**Drosophila melanogaster Sardh – Sarcosine dehydrogenase [A1ZAZ2]**

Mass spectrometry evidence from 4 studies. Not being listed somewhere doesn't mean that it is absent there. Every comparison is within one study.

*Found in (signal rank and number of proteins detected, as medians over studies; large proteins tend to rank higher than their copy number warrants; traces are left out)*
- prepupa — rank 470 of 6900 (1 study)
- flight muscle — rank 650 of 2200 (1 study)
- larva — rank 1300 of 5100 (2 studies, 600 to 1900)

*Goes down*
- POLγ exonuclease-deficient mtDNA mutator vs tamas wild-type control [fat body of third instar Drosophila melanogaster larvae]: 2.2× (n=4)

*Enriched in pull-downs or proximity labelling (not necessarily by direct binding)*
- Golgi Mgat2-TurboID vs cytosolic V5-TurboID labeling [NeutrAvidin pull-downs of biotinylated proteins from fat body of Drosophila melanogaster larvae 6 h after wing imaginal disc ablation]: 8.8× (n=3)
- ER BirA*G3-ER vs cytosolic V5-TurboID labeling [NeutrAvidin pull-downs of biotinylated proteins from fat body of Drosophila melanogaster larvae 6 h after wing imaginal disc ablation]: 24× (n=3)